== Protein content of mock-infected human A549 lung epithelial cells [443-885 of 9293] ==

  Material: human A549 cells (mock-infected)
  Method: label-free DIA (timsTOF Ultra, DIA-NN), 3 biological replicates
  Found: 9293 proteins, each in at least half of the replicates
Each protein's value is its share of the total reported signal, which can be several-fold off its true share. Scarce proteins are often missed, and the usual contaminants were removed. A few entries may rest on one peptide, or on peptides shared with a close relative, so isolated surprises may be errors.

Gene	Protein	Abundance (%)	Detected in
SHMT2	Serine hydroxymethyltransferase, mitochondrial	0.049	3/3
ALDH3A2	Aldehyde dehydrogenase family 3 member A2	0.049	3/3
APMAP	Adipocyte plasma membrane-associated protein	0.049	3/3
COX7A2	Cytochrome c oxidase subunit 7A2, mitochondrial	0.048	3/3
UCHL1	Ubiquitin carboxyl-terminal hydrolase isozyme L1	0.048	3/3
GMPS	GMP synthase [glutamine-hydrolyzing]	0.048	3/3
ALDH9A1	4-trimethylaminobutyraldehyde dehydrogenase	0.048	3/3
HMOX1	Heme oxygenase 1	0.048	3/3
APRT	Adenine phosphoribosyltransferase	0.048	3/3
PSMA4	Proteasome subunit alpha type-4	0.048	3/3
PCBP1	Poly(rC)-binding protein 1	0.048	3/3
XPO1	Exportin-1	0.047	3/3
CBR1	Carbonyl reductase [NADPH] 1	0.047	3/3
CAPRIN1	Caprin-1	0.047	3/3
CPNE3	Copine-3	0.047	3/3
CSE1L	Exportin-2	0.047	3/3
PSME3	Proteasome activator complex subunit 3	0.047	3/3
SQSTM1	Sequestosome-1	0.047	3/3
CALU	Calumenin	0.047	3/3
RARS1	Arginine--tRNA ligase, cytoplasmic	0.047	3/3
FAU	Ubiquitin-like FUBI-ribosomal protein eS30 fusion protein	0.046	3/3
ACAT1	Acetyl-CoA acetyltransferase, mitochondrial	0.046	3/3
ALYREF	THO complex subunit 4	0.046	3/3
AIFM1	Apoptosis-inducing factor 1, mitochondrial	0.046	3/3
PSMD3	26S proteasome non-ATPase regulatory subunit 3	0.046	3/3
SEPTIN9	Septin-9	0.046	3/3
ELAVL1	ELAV-like protein 1	0.046	3/3
RPL27	Large ribosomal subunit protein eL27	0.046	3/3
PGRMC2	Membrane-associated progesterone receptor component 2	0.046	3/3
PCBP2	Poly(rC)-binding protein 2	0.046	3/3
CYB5B	Cytochrome b5 type B	0.046	3/3
TARS1	Threonine--tRNA ligase 1, cytoplasmic	0.046	3/3
PSMB6	Proteasome subunit beta type-6	0.045	3/3
SNRPC	U1 small nuclear ribonucleoprotein C	0.045	3/3
PTMS	Parathymosin	0.045	3/3
NAP1L4	Nucleosome assembly protein 1-like 4	0.045	3/3
MVP	Major vault protein	0.045	3/3
LRRC59	Leucine-rich repeat-containing protein 59	0.045	3/3
KATNAL2	Katanin p60 ATPase-containing subunit A-like 2	0.045	3/3
NNMT	Nicotinamide N-methyltransferase	0.045	3/3
SERPINB1	Leukocyte elastase inhibitor	0.045	3/3
IMMT	MICOS complex subunit MIC60	0.045	3/3
FUBP1	Far upstream element-binding protein 1	0.045	3/3
CAPN2	Calpain-2 catalytic subunit	0.045	3/3
CAPZA1	F-actin-capping protein subunit alpha-1	0.044	3/3
HNRNPA0	Heterogeneous nuclear ribonucleoprotein A0	0.044	3/3
ILF2	Interleukin enhancer-binding factor 2	0.044	3/3
DDOST	Dolichyl-diphosphooligosaccharide--protein glycosyltransferase 48 kDa subunit	0.044	3/3
HADHA	Trifunctional enzyme subunit alpha, mitochondrial	0.044	3/3
LUC7L2	Putative RNA-binding protein Luc7-like 2	0.044	3/3
HNRNPAB	Heterogeneous nuclear ribonucleoprotein A/B	0.044	3/3
PSAP	Prosaposin	0.044	3/3
CACYBP	Calcyclin-binding protein	0.044	3/3
PAFAH1B1	Platelet-activating factor acetylhydrolase IB subunit beta	0.044	3/3
EIF1	Eukaryotic translation initiation factor 1	0.044	3/3
NARS1	Asparagine--tRNA ligase, cytoplasmic	0.044	3/3
MATR3	Matrin-3	0.044	3/3
PRMT1	Protein arginine N-methyltransferase 1	0.044	3/3
SMAP	Small acidic protein	0.043	3/3
RPS5	Small ribosomal subunit protein uS7	0.043	3/3
BZW1	eIF5-mimic protein 2	0.043	3/3
DYNC1I2	Cytoplasmic dynein 1 intermediate chain 2	0.043	3/3
MAT2A	S-adenosylmethionine synthase isoform type-2	0.043	3/3
RPN2	Dolichyl-diphosphooligosaccharide--protein glycosyltransferase subunit 2	0.043	3/3
USP5	Ubiquitin carboxyl-terminal hydrolase 5	0.043	3/3
DEK	Protein DEK	0.043	3/3
HNRNPUL1	Heterogeneous nuclear ribonucleoprotein U-like protein 1	0.043	3/3
TLN1	Talin-1	0.043	3/3
PDCD5	Programmed cell death protein 5	0.043	3/3
PSMB5	Proteasome subunit beta type-5	0.043	3/3
FKBP2	Peptidyl-prolyl cis-trans isomerase FKBP2	0.043	3/3
PPA1	Inorganic pyrophosphatase	0.043	3/3
PSMD14	26S proteasome non-ATPase regulatory subunit 14	0.043	3/3
EIF2S2	Eukaryotic translation initiation factor 2 subunit 2	0.043	3/3
CNP	2',3'-cyclic-nucleotide 3'-phosphodiesterase	0.042	3/3
STOML2	Stomatin-like protein 2, mitochondrial	0.042	3/3
CORO1C	Coronin-1C	0.042	3/3
NDUFA4	Cytochrome c oxidase subunit NDUFA4	0.042	3/3
COPB2	Coatomer subunit beta'	0.042	3/3
PSMA5	Proteasome subunit alpha type-5	0.042	3/3
TPM2	Tropomyosin beta chain	0.042	3/3
POLD1	DNA polymerase delta catalytic subunit	0.042	3/3
SNRPGP15/SNRPG	Putative small nuclear ribonucleoprotein G-like protein 15	0.042	3/3
BUB3	Mitotic checkpoint protein BUB3	0.042	3/3
SH3BGRL	Adapter SH3BGRL	0.042	3/3
SUPT16H	FACT complex subunit SPT16	0.042	3/3
RAD23B	UV excision repair protein RAD23 homolog B	0.042	3/3
LMNB1	Lamin-B1	0.042	3/3
BANF1	Barrier-to-autointegration factor	0.042	3/3
UBE2V2	Ubiquitin-conjugating enzyme E2 variant 2	0.041	3/3
EIF4G1	Eukaryotic translation initiation factor 4 gamma 1	0.041	3/3
MYOF	Myoferlin	0.041	3/3
HP1BP3	Heterochromatin protein 1-binding protein 3	0.041	3/3
SPTAN1	Spectrin alpha chain, non-erythrocytic 1	0.041	3/3
RPL21	Large ribosomal subunit protein eL21	0.041	3/3
H2AC21	Histone H2A type 2-B	0.041	3/3
PSMC2	26S proteasome regulatory subunit 7	0.041	3/3
LMNB2	Lamin-B2	0.04	3/3
TPT1	Translationally-controlled tumor protein	0.04	3/3
DLST	Dihydrolipoyllysine-residue succinyltransferase component of 2-oxoglutarate dehydrogenase complex, mitochondrial	0.04	3/3
RPL35	Large ribosomal subunit protein uL29	0.04	3/3
PIN4	Peptidyl-prolyl cis-trans isomerase NIMA-interacting 4	0.04	3/3
ATP5MG	ATP synthase F(0) complex subunit g, mitochondrial	0.04	3/3
UBE2I	SUMO-conjugating enzyme UBC9	0.04	3/3
STT3B	Dolichyl-diphosphooligosaccharide--protein glycosyltransferase subunit STT3B	0.04	3/3
DDX21	Nucleolar RNA helicase 2	0.04	3/3
EIF3J	Eukaryotic translation initiation factor 3 subunit J	0.04	3/3
CAVIN1	Caveolae-associated protein 1	0.04	3/3
RUVBL2	RuvB-like 2	0.04	3/3
UBL4A	Ubiquitin-like protein 4A	0.039	3/3
TWF1	Twinfilin-1	0.039	3/3
EIF4A3	Eukaryotic initiation factor 4A-III	0.039	3/3
U2AF2	Splicing factor U2AF 65 kDa subunit	0.039	3/3
ACSL3	Fatty acid CoA ligase Acsl3	0.039	3/3
RNPEP	Aminopeptidase B	0.039	3/3
LRBA	Lipopolysaccharide-responsive and beige-like anchor protein	0.039	3/3
SRSF9	Serine/arginine-rich splicing factor 9	0.039	3/3
SERBP1	SERPINE1 mRNA-binding protein 1	0.039	3/3
MLEC	Malectin	0.039	3/3
TXNDC5	Thioredoxin domain-containing protein 5	0.039	3/3
TMPO	Lamina-associated polypeptide 2, isoform alpha	0.039	3/3
SARNP	SAP domain-containing ribonucleoprotein	0.039	3/3
ARPC2	Actin-related protein 2/3 complex subunit 2	0.039	3/3
RAB14	Ras-related protein Rab-14	0.039	3/3
GNB2	Guanine nucleotide-binding protein G(I)/G(S)/G(T) subunit beta-2	0.039	3/3
PSMA3	Proteasome subunit alpha type-3	0.039	3/3
TMED9	Transmembrane emp24 domain-containing protein 9	0.039	3/3
PIR	Pirin	0.038	3/3
CDC37	Hsp90 co-chaperone Cdc37	0.038	3/3
VAMP3	Vesicle-associated membrane protein 3	0.038	3/3
CTNNA1	Catenin alpha-1	0.038	3/3
ACADVL	Very long-chain specific acyl-CoA dehydrogenase, mitochondrial	0.038	3/3
HPRT1	Hypoxanthine-guanine phosphoribosyltransferase	0.038	3/3
HACD3	Very-long-chain (3R)-3-hydroxyacyl-CoA dehydratase 3	0.038	3/3
EIF3B	Eukaryotic translation initiation factor 3 subunit B	0.038	3/3
UBE2L3	Ubiquitin-conjugating enzyme E2 L3	0.038	3/3
CROCC	Rootletin	0.037	3/3
DDT	D-dopachrome decarboxylase	0.037	3/3
S100A16	Protein S100-A16	0.037	3/3
UQCRFS1	Cytochrome b-c1 complex subunit Rieske, mitochondrial	0.037	3/3
CNN3	Calponin-3	0.037	3/3
RTRAF	RNA transcription, translation and transport factor protein	0.037	3/3
MACROH2A1	Core histone macro-H2A.1	0.037	3/3
ELOB	Elongin-B	0.037	3/3
HSPH1	Heat shock protein 105 kDa	0.037	3/3
EIF3I	Eukaryotic translation initiation factor 3 subunit I	0.037	3/3
TXNL1	Thioredoxin-like protein 1	0.037	3/3
SF3B2	Splicing factor 3B subunit 2	0.037	3/3
EIF3E	Eukaryotic translation initiation factor 3 subunit E	0.037	3/3
COPA	Coatomer subunit alpha	0.037	3/3
ACAA2	3-ketoacyl-CoA thiolase, mitochondrial	0.037	3/3
MBOAT7	Membrane-bound acylglycerophosphatidylinositol O-acyltransferase MBOAT7	0.037	3/3
RAB7A	Ras-related protein Rab-7a	0.036	3/3
PDLIM1	PDZ and LIM domain protein 1	0.036	3/3
BASP1	Brain acid soluble protein 1	0.036	3/3
GLO1	Lactoylglutathione lyase	0.036	3/3
PSMD11	26S proteasome non-ATPase regulatory subunit 11	0.036	3/3
HARS1	Histidine--tRNA ligase, cytoplasmic	0.036	3/3
HSD17B4	Peroxisomal multifunctional enzyme type 2	0.036	3/3
TOMM40	Mitochondrial import receptor subunit TOM40 homolog	0.036	3/3
PEPD	Xaa-Pro dipeptidase	0.036	3/3
CARHSP1	Calcium-regulated heat-stable protein 1	0.036	3/3
PARP1	Poly [ADP-ribose] polymerase 1	0.036	3/3
RBM14	RNA-binding protein 14	0.036	3/3
TFRC	Transferrin receptor protein 1	0.036	3/3
WDR18	WD repeat-containing protein 18	0.036	3/3
LACTB2	Endoribonuclease LACTB2	0.036	3/3
SEPTIN2	Septin-2	0.036	3/3
CDK1	Cyclin-dependent kinase 1	0.036	3/3
GGT1	Glutathione hydrolase 1 proenzyme	0.035	3/3
PMM2	Phosphomannomutase 2	0.035	3/3
GLOD4	Glyoxalase domain-containing protein 4	0.035	3/3
PSMC6	26S proteasome regulatory subunit 10B	0.035	3/3
ARPC1B	Actin-related protein 2/3 complex subunit 1B	0.035	3/3
CNDP2	Cytosolic non-specific dipeptidase	0.035	3/3
ACTR3	Actin-related protein 3	0.035	3/3
CRIP1	Cysteine-rich protein 1	0.035	3/3
SPR	Sepiapterin reductase	0.035	3/3
ATP6V1A	V-type proton ATPase catalytic subunit A	0.035	3/3
STRAP	Serine-threonine kinase receptor-associated protein	0.035	3/3
PPA2	Inorganic pyrophosphatase 2, mitochondrial	0.035	3/3
RPL29	Large ribosomal subunit protein eL29	0.035	3/3
MRPL12	Large ribosomal subunit protein bL12m	0.035	3/3
SERPINB6	Serpin B6	0.035	3/3
ARPC4	Actin-related protein 2/3 complex subunit 4	0.035	3/3
CAPN1	Calpain-1 catalytic subunit	0.035	3/3
RPL36	Large ribosomal subunit protein eL36	0.035	3/3
VPS35	Vacuolar protein sorting-associated protein 35	0.035	3/3
RRM1	Ribonucleoside-diphosphate reductase large subunit	0.035	3/3
TUBB3	Tubulin beta-3 chain	0.035	3/3
SRSF3	Serine/arginine-rich splicing factor 3	0.034	3/3
ATP5PB	ATP synthase peripheral stalk subunit b, mitochondrial	0.034	3/3
ADH5	Alcohol dehydrogenase class-3	0.034	3/3
GALM	Galactose mutarotase	0.034	3/3
PUF60	Poly(U)-binding-splicing factor PUF60	0.034	3/3
EIF3F	Eukaryotic translation initiation factor 3 subunit F	0.034	3/3
ANXA11	Annexin A11	0.034	3/3
HMGB3	High mobility group protein B3	0.034	3/3
TIMM13	Mitochondrial import inner membrane translocase subunit Tim13	0.034	3/3
NDUFS3	NADH dehydrogenase [ubiquinone] iron-sulfur protein 3, mitochondrial	0.034	3/3
NSDHL	Sterol-4-alpha-carboxylate 3-dehydrogenase, decarboxylating	0.034	3/3
GRHPR	Glyoxylate reductase/hydroxypyruvate reductase	0.034	3/3
RPL36A	Large ribosomal subunit protein eL42	0.034	3/3
DIABLO	Diablo IAP-binding mitochondrial protein	0.034	3/3
CDC42	Cell division control protein 42 homolog	0.034	3/3
CTSA	Lysosomal protective protein	0.034	3/3
SCARB2	Lysosome membrane protein 2	0.034	3/3
PNP	Purine nucleoside phosphorylase	0.034	3/3
MARCKS	Myristoylated alanine-rich C-kinase substrate	0.034	3/3
RTN4	Reticulon-4	0.034	3/3
HSD17B10	3-hydroxyacyl-CoA dehydrogenase type-2	0.033	3/3
PPP2CA	Serine/threonine-protein phosphatase 2A catalytic subunit alpha isoform	0.033	3/3
ACO1	Cytoplasmic aconitate hydratase	0.033	3/3
ANXA7	Annexin A7	0.033	3/3
LAMP1	Lysosome-associated membrane glycoprotein 1	0.033	3/3
UQCRC1	Cytochrome b-c1 complex subunit 1, mitochondrial	0.033	3/3
PSMD13	26S proteasome non-ATPase regulatory subunit 13	0.033	3/3
RPS17	Small ribosomal subunit protein eS17	0.033	3/3
ARPC3	Actin-related protein 2/3 complex subunit 3	0.033	3/3
ECHS1	Enoyl-CoA hydratase, mitochondrial	0.033	3/3
RAB2A	Ras-related protein Rab-2A	0.033	3/3
SNRPN	Small nuclear ribonucleoprotein-associated protein N	0.033	3/3
PSMD2	26S proteasome non-ATPase regulatory subunit 2	0.033	3/3
EIF3C	Eukaryotic translation initiation factor 3 subunit C	0.033	3/3
NAMPT	Nicotinamide phosphoribosyltransferase	0.033	3/3
CHMP2A	Charged multivesicular body protein 2a	0.033	3/3
ATP5F1C	ATP synthase F(1) complex subunit gamma, mitochondrial	0.033	3/3
AK2	Adenylate kinase 2, mitochondrial	0.033	3/3
PGM1	Phosphoglucomutase-1	0.033	3/3
DSG2	Desmoglein-2	0.033	3/3
PSMD8	26S proteasome non-ATPase regulatory subunit 8	0.032	3/3
SRP9	Signal recognition particle 9 kDa protein	0.032	3/3
PSAT1	Phosphoserine aminotransferase	0.032	3/3
VARS1	Valine--tRNA ligase	0.032	3/3
PPP1CB	Serine/threonine-protein phosphatase PP1-beta catalytic subunit	0.032	3/3
LGALS3	Galectin-3	0.032	3/3
HPGD	15-hydroxyprostaglandin dehydrogenase [NAD(+)]	0.032	3/3
PLOD2	Procollagen-lysine,2-oxoglutarate 5-dioxygenase 2	0.032	3/3
GARS1	Glycine--tRNA ligase	0.032	3/3
VPS29	Vacuolar protein sorting-associated protein 29	0.032	3/3
SAR1A	Small COPII coat GTPase SAR1A	0.032	3/3
DTYMK	Thymidylate kinase	0.032	3/3
SLC7A5	Large neutral amino acids transporter small subunit 1	0.032	3/3
UBE2M	NEDD8-conjugating enzyme Ubc12	0.032	3/3
PGLS	6-phosphogluconolactonase	0.031	3/3
NANS	N-acetylneuraminate-9-phosphate synthase	0.031	3/3
CSRP1	Cysteine and glycine-rich protein 1	0.031	3/3
U2AF1	Splicing factor U2AF 35 kDa subunit	0.031	3/3
VPS26A	Vacuolar protein sorting-associated protein 26A	0.031	3/3
PDCD6	Programmed cell death protein 6	0.031	3/3
ERO1A	ERO1-like protein alpha	0.031	3/3
RUVBL1	RuvB-like 1	0.031	3/3
HMGB1	High mobility group protein B1	0.031	3/3
PHPT1	14 kDa phosphohistidine phosphatase	0.031	3/3
RTCB	RNA-splicing ligase RtcB homolog	0.031	3/3
ARF6	ADP-ribosylation factor 6	0.031	3/3
IARS1	Isoleucine--tRNA ligase, cytoplasmic	0.031	3/3
HDLBP	Vigilin	0.031	3/3
PLP2	Proteolipid protein 2	0.031	3/3
ALCAM	CD166 antigen	0.031	3/3
TCEA1	Transcription elongation factor A protein 1	0.031	3/3
UQCRC2	Cytochrome b-c1 complex subunit 2, mitochondrial	0.031	3/3
PTPA	Serine/threonine-protein phosphatase 2A activator	0.031	3/3
JPT1	Jupiter microtubule associated homolog 1	0.031	3/3
CAPG	Macrophage-capping protein	0.031	3/3
PSMD12	26S proteasome non-ATPase regulatory subunit 12	0.031	3/3
EIF3A	Eukaryotic translation initiation factor 3 subunit A	0.03	3/3
LGALS3BP	Galectin-3-binding protein	0.03	3/3
MAGED2	Melanoma-associated antigen D2	0.03	3/3
SQOR	Sulfide:quinone oxidoreductase, mitochondrial	0.03	3/3
G3BP1	Ras GTPase-activating protein-binding protein 1	0.03	3/3
NOP2	28S rRNA (cytosine(4447)-C(5))-methyltransferase	0.03	3/3
RBM8A	RNA-binding protein 8A	0.03	3/3
GSTK1	Glutathione S-transferase kappa 1	0.03	3/3
TECR	Very-long-chain enoyl-CoA reductase	0.03	3/3
SEPTIN7	Septin-7	0.03	3/3
SEC61A1	Protein transport protein Sec61 subunit alpha isoform 1	0.03	3/3
ATP1A1	Sodium/potassium-transporting ATPase subunit alpha-1	0.03	3/3
MCM6	DNA replication licensing factor MCM6	0.03	3/3
UBAP2L	Ubiquitin-associated protein 2-like	0.03	3/3
SSRP1	FACT complex subunit SSRP1	0.03	3/3
PPP1CA	Serine/threonine-protein phosphatase PP1-alpha catalytic subunit	0.03	3/3
GSPT1	Eukaryotic peptide chain release factor GTP-binding subunit ERF3A	0.03	3/3
EIF3H	Eukaryotic translation initiation factor 3 subunit H	0.03	3/3
EIF3L	Eukaryotic translation initiation factor 3 subunit L	0.03	3/3
DHRS11	Dehydrogenase/reductase SDR family member 11	0.03	3/3
APEX1	DNA repair nuclease/redox regulator APEX1	0.03	3/3
ERLIN1	Erlin-1	0.03	3/3
RPL14	Large ribosomal subunit protein eL14	0.03	3/3
SFXN1	Sideroflexin-1	0.03	3/3
FXR1	RNA-binding protein FXR1	0.03	3/3
PDLIM5	PDZ and LIM domain protein 5	0.029	3/3
FH	Fumarate hydratase, mitochondrial	0.029	3/3
ANXA3	Annexin A3	0.029	3/3
CHMP4B	Charged multivesicular body protein 4b	0.029	3/3
CYB5A	Cytochrome b5	0.029	3/3
VAPA	Vesicle-associated membrane protein-associated protein A	0.029	3/3
ABCF1	ATP-binding cassette sub-family F member 1	0.029	3/3
PSMB7	Proteasome subunit beta type-7	0.029	3/3
SNRPE	Small nuclear ribonucleoprotein E	0.029	3/3
DDB1	DNA damage-binding protein 1	0.029	3/3
SYNGR2	Synaptogyrin-2	0.029	3/3
ACTR1A	Alpha-centractin	0.029	3/3
LDHAL6B	L-lactate dehydrogenase A-like 6B	0.028	2/3
LARS1	Leucine--tRNA ligase, cytoplasmic	0.028	3/3
PSMD6	26S proteasome non-ATPase regulatory subunit 6	0.028	3/3
HSPA2	Heat shock-related 70 kDa protein 2	0.028	3/3
DNAJA1	DnaJ homolog subfamily A member 1	0.028	3/3
EHD1	EH domain-containing protein 1	0.028	3/3
FEN1	Flap endonuclease 1	0.028	3/3
EML4	Echinoderm microtubule-associated protein-like 4	0.028	3/3
USP37	Ubiquitin carboxyl-terminal hydrolase 37	0.028	3/3
DDX46	Probable ATP-dependent RNA helicase DDX46	0.028	3/3
OTUB1	Ubiquitin thioesterase OTUB1	0.028	3/3
KTN1	Kinectin	0.028	3/3
SF3B3	Splicing factor 3B subunit 3	0.028	3/3
MEMO1	Protein MEMO1	0.028	3/3
POR	NADPH--cytochrome P450 reductase	0.028	3/3
IDH3A	Isocitrate dehydrogenase [NAD] subunit alpha, mitochondrial	0.028	3/3
DNM1	Dynamin-1	0.028	3/3
KARS1	Lysine--tRNA ligase	0.028	3/3
YARS1	Tyrosine--tRNA ligase, cytoplasmic	0.027	3/3
PDHB	Pyruvate dehydrogenase E1 component subunit beta, mitochondrial	0.027	3/3
ARCN1	Coatomer subunit delta	0.027	3/3
SSR4	Translocon-associated protein subunit delta	0.027	3/3
WARS1	Tryptophan--tRNA ligase, cytoplasmic	0.027	3/3
TNPO1	Transportin-1	0.027	3/3
FARSA	Phenylalanine--tRNA ligase alpha subunit	0.027	3/3
BOLA2	BolA-like protein 2	0.027	3/3
CAST	Calpastatin	0.027	3/3
IPO5	Importin-5	0.027	3/3
PDXK	Pyridoxal kinase	0.027	3/3
HIBADH	3-hydroxyisobutyrate dehydrogenase, mitochondrial	0.027	3/3
TAF15	TATA-binding protein-associated factor 2N	0.027	3/3
GNS	N-acetylglucosamine-6-sulfatase	0.027	3/3
GCN1	Stalled ribosome sensor GCN1	0.027	3/3
RAB6A	Ras-related protein Rab-6A	0.027	3/3
SRC	Proto-oncogene tyrosine-protein kinase Src	0.027	3/3
TRA2B	Transformer-2 protein homolog beta	0.027	3/3
COPB1	Coatomer subunit beta	0.027	3/3
HEXB	Beta-hexosaminidase subunit beta	0.027	3/3
ECI1	Enoyl-CoA delta isomerase 1, mitochondrial	0.027	3/3
ATP5ME	ATP synthase F(0) complex subunit e, mitochondrial	0.027	3/3
IGF2BP1	Insulin-like growth factor 2 mRNA-binding protein 1	0.026	3/3
RPL32	Large ribosomal subunit protein eL32	0.026	3/3
NTPCR	Cancer-related nucleoside-triphosphatase	0.026	3/3
PCYOX1	Prenylcysteine oxidase 1	0.026	3/3
TIMM50	Mitochondrial import inner membrane translocase subunit TIM50	0.026	3/3
PCMT1	Protein-L-isoaspartate(D-aspartate) O-methyltransferase	0.026	3/3
API5	Apoptosis inhibitor 5	0.026	3/3
FDXR	NADPH:adrenodoxin oxidoreductase, mitochondrial	0.026	3/3
CCDC93	Coiled-coil domain-containing protein 93	0.026	3/3
PTGES	Prostaglandin E synthase	0.026	3/3
EIF3D	Eukaryotic translation initiation factor 3 subunit D	0.026	3/3
SNX2	Sorting nexin-2	0.026	3/3
YBX1	Y-box-binding protein 1	0.026	3/3
SSR1	Translocon-associated protein subunit alpha	0.026	3/3
PSMB4	Proteasome subunit beta type-4	0.026	3/3
PGAM5	Serine/threonine-protein phosphatase PGAM5, mitochondrial	0.026	3/3
ARL6IP5	PRA1 family protein 3	0.026	3/3
HMGN1	Non-histone chromosomal protein HMG-14	0.026	3/3
ATP6V1G1	V-type proton ATPase subunit G 1	0.026	3/3
FAM162A	Protein FAM162A	0.026	3/3
UGP2	UTP--glucose-1-phosphate uridylyltransferase	0.025	3/3
COX7B	Cytochrome c oxidase subunit 7B, mitochondrial	0.025	3/3
ATP2B1	Plasma membrane calcium-transporting ATPase 1	0.025	3/3
COPZ1	Coatomer subunit zeta-1	0.025	3/3
HNRNPUL2	Heterogeneous nuclear ribonucleoprotein U-like protein 2	0.025	3/3
ERP44	Endoplasmic reticulum resident protein 44	0.025	3/3
NAPA	Alpha-soluble NSF attachment protein	0.025	3/3
DCTN2	Dynactin subunit 2	0.025	3/3
ETF1	Eukaryotic peptide chain release factor subunit 1	0.025	3/3
ALDH18A1	Delta-1-pyrroline-5-carboxylate synthase	0.025	3/3
UGGT1	UDP-glucose:glycoprotein glucosyltransferase 1	0.025	3/3
CRK	Adapter molecule crk	0.025	3/3
EFL1	Elongation factor-like GTPase 1	0.025	3/3
PSMD1	26S proteasome non-ATPase regulatory subunit 1	0.025	3/3
PSMC1	26S proteasome regulatory subunit 4	0.025	3/3
TBCA	Tubulin-specific chaperone A	0.025	3/3
ME1	NADP-dependent malic enzyme	0.025	3/3
SF3B1	Splicing factor 3B subunit 1	0.025	3/3
GGCT	Gamma-glutamylcyclotransferase	0.025	3/3
MTCH2	Mitochondrial carrier homolog 2	0.025	3/3
KIF5B	Kinesin-1 heavy chain	0.025	3/3
CYRIB	CYFIP-related Rac1 interactor B	0.025	3/3
GMFB	Glia maturation factor beta	0.025	3/3
TMED7	Transmembrane emp24 domain-containing protein 7	0.025	3/3
PRPF19	Pre-mRNA-processing factor 19	0.025	3/3
JUP	Junction plakoglobin	0.025	3/3
PSMC4	26S proteasome regulatory subunit 6B	0.025	3/3
SF3A3	Splicing factor 3A subunit 3	0.025	3/3
ATP6V1B2	V-type proton ATPase subunit B, brain isoform	0.025	3/3
ABCE1	ATP-binding cassette sub-family E member 1	0.024	3/3
AP2M1	AP-2 complex subunit mu	0.024	3/3
GSS	Glutathione synthetase	0.024	3/3
H1-10	Histone H1.10	0.024	3/3
RANBP2	E3 SUMO-protein ligase RanBP2	0.024	3/3
CUL4B	Cullin-4B	0.024	3/3
PSMA2	Proteasome subunit alpha type-2	0.024	3/3
VAPB	Vesicle-associated membrane protein-associated protein B/C	0.024	3/3
ACP1	Low molecular weight phosphotyrosine protein phosphatase	0.024	3/3
SSR3	Translocon-associated protein subunit gamma	0.024	3/3
APOOL	MICOS complex subunit MIC27	0.024	3/3
TMOD3	Tropomodulin-3	0.024	3/3
STAT1	Signal transducer and activator of transcription 1-alpha/beta	0.024	3/3
RALY	RNA-binding protein Raly	0.024	3/3
NUP93	Nuclear pore complex protein Nup93	0.024	3/3
NAXE	NAD(P)H-hydrate epimerase	0.024	3/3
DARS1	Aspartate--tRNA ligase, cytoplasmic	0.024	3/3
CBX3	Chromobox protein homolog 3	0.024	3/3
EIF5	Eukaryotic translation initiation factor 5	0.024	3/3
DPP3	Dipeptidyl peptidase 3	0.024	3/3
CPNE1	Copine-1	0.024	3/3
SPCS2	Signal peptidase complex subunit 2	0.024	3/3
RPL38	Large ribosomal subunit protein eL38	0.024	3/3
XRN2	5'-3' exoribonuclease 2	0.024	3/3
RCC1	Regulator of chromosome condensation	0.024	3/3
EHD2	EH domain-containing protein 2	0.024	3/3
GOT1	Aspartate aminotransferase, cytoplasmic	0.024	3/3
NHERF1	Na(+)/H(+) exchange regulatory cofactor NHE-RF1	0.024	3/3
NUDT5	ADP-sugar pyrophosphatase	0.024	3/3
SCP2	Sterol carrier protein 2	0.024	3/3
NUDT21	Cleavage and polyadenylation specificity factor subunit 5	0.024	3/3
CYB5R3	NADH-cytochrome b5 reductase 3	0.024	3/3
EFHD2	EF-hand domain-containing protein D2	0.024	3/3
CIRBP	Cold-inducible RNA-binding protein	0.024	3/3
ARHGAP26	Rho GTPase-activating protein 26	0.024	3/3
SLK	STE20-like serine/threonine-protein kinase	0.024	3/3
EFTUD2	116 kDa U5 small nuclear ribonucleoprotein component	0.024	3/3
GCLM	Glutamate--cysteine ligase regulatory subunit	0.024	3/3
TMX1	Thioredoxin-related transmembrane protein 1	0.023	3/3
FDPS	Farnesyl pyrophosphate synthase	0.023	3/3
TMEM106B	Transmembrane protein 106B	0.023	3/3
SRI	Sorcin	0.023	3/3
PFAS	Phosphoribosylformylglycinamidine synthase	0.023	3/3
EEF1E1	Eukaryotic translation elongation factor 1 epsilon-1	0.023	3/3
REXO2	Oligoribonuclease, mitochondrial	0.023	3/3
HDAC2	Histone deacetylase 2	0.023	3/3
TPD52L2	Tumor protein D54	0.023	3/3
IL18	Interleukin-18	0.023	3/3
GDI1	Rab GDP dissociation inhibitor alpha	0.023	3/3
FARSB	Phenylalanine--tRNA ligase beta subunit	0.023	3/3
SNX5	Sorting nexin-5	0.023	3/3